Title: Mus musculus V-set and immunoglobulin domain-containing protein 10 (Vsig10)

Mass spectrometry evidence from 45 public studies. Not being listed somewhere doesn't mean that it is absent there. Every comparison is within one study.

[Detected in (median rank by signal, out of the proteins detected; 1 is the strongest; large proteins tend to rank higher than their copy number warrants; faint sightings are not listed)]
- intestinal crypts — rank 1500 of 3800 (2 studies)
- intestinal epithelial cells — rank 2100 of 7300 (1 study)
- small intestine epithelium — rank 1900 of 4900 (1 study)
- hepatoma cells — rank 2500 of 8600 (1 study)
- jejunum — rank 2900 of 7600 (2 studies, 1400 to 4400)
- mIMCD3 cells — rank 2500 of 5400 (1 study)
- colon epithelium (Mus musculus with Citrobacter rodentium) — rank 2800 of 6300 (1 study)
- colon epithelial cells — rank 3300 of 6800 (3 studies, 2300 to 3400)
- distal colon — rank 3100 of 6000 (1 study)
- intestine — rank 3600 of 7800 (2 studies, 3000 to 4100)
- ileum — rank 3200 of 6100 (1 study)
- small intestine — rank 3400 of 6900 (1 study)
- glomerulus — rank 3600 of 7400 (2 studies)
- proximal colon — rank 3300 of 5900 (1 study)
- podocytes — rank 3800 of 7400 (1 study)
- testis — rank 4200 of 8400 (3 studies, 2400 to 4400)
- kidney glomerulus — rank 4500 of 8800 (1 study)
- colon — rank 4500 of 8200 (4 studies, 1800 to 4600)
- mast cells — rank 4000 of 6600 (1 study)
- lung adenocarcinoma cells — rank 3700 of 5500 (1 study)
- embryonic fibroblasts — rank 4500 of 7300 (2 studies, 4200 to 4700)
- visceral adipose tissue — rank 5000 of 8700 (1 study)
- pancreatic islets — rank 4900 of 8500 (2 studies, 4800 to 5100)
- ovary — rank 4800 of 7900 (1 study)
- pancreatic cancer cells — rank 4700 of 7100 (1 study)
- liver sinusoidal endothelial cells — rank 4500 of 6500 (1 study)
- large intestine — rank 4800 of 7300 (1 study)
- lung — rank 5600 of 9100 (3 studies, 4900 to 5800)
- subcutaneous adipose tissue — rank 5500 of 8700 (1 study)
- brown adipose tissue — rank 5400 of 7900 (1 study)
- glomeruli — rank 6100 of 9700 (1 study)

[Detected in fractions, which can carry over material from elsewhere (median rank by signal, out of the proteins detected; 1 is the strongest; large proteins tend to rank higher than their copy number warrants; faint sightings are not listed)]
- small intestinal epithelial cells, membranes — rank 1600 of 6400 (1 study)

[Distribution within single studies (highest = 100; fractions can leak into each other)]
- fractions of 4T1 cells: motile vesicles 100, 2800 g pellet 25, large extracellular vesicles 7, blebbisomes 6, down to small extracellular vesicles 3

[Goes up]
- Foxn1 overexpression vs GFP control, both in hypoxia, in cultured mouse keratinocytes co-cultured with dermal fibroblasts: 1.8-fold
- 32 °C vs 37 °C, both in 350 mOsm/l medium, in quiescent primary lung fibroblasts from mice, grown to confluence in culture: 1.4-fold (n=2)
- IL-4 vs untreated, in cultured primary mouse mast cells: 2.7-fold (n=4)
- IgE and IL-4 vs untreated, in cultured primary mouse mast cells: 4.6-fold (n=4)
- IgE, IL-4 and IL-33 vs untreated, in cultured primary mouse mast cells: 1.7-fold (n=4)
- 8 weeks vs 4 weeks of age, in spleen of C57BL/6J mice: 2.2-fold (n=10)
- Mov10l1 conditional knockout vs littermate control, in testes of adult mice: 2.6-fold (n=5)

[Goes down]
- 4 weeks vs 1 week of age, in kidney of C57BL/6J mice: 1.7-fold (n=10)
- IgE and IL-33 vs untreated, in cultured primary mouse mast cells: 1.7-fold (n=4)
- 24 h 2D culture of primary hepatocytes vs whole liver, in primary hepatocytes isolated from liver of adult male C57BL/6NTac mice and 2D-cultured vs liver of adult male C57BL/6NTac mice: quantified only in Liver (n=8)

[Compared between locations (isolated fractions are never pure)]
- MoVes vs small EVs, in extracellular vesicles from mouse 4T1 breast cancer cells: 32-fold higher (n=3)
- MoVes vs large EVs, in extracellular vesicles from mouse 4T1 breast cancer cells: 12-fold higher (n=3)